# Chlorocebus sabaeus Agrin (AGRN)

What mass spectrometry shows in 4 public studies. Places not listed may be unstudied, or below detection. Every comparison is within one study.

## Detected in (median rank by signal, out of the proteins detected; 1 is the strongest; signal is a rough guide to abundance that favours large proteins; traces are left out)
COS-7 cells [rank 2600 of 7900 (1 study)]
Vero E6 cells [rank 2400 of 5100 (2 studies, 2200 to 2600)]
Vero E6 cells (Chlorocebus sabaeus with Severe acute respiratory syndrome coronavirus 2) [rank 2600 of 5300 (2 studies, 1300 to 3900)]

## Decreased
SARS-CoV-2 infection (24 h) vs mock — Vero E6 African green monkey kidney cells — 1.8-fold (n=3)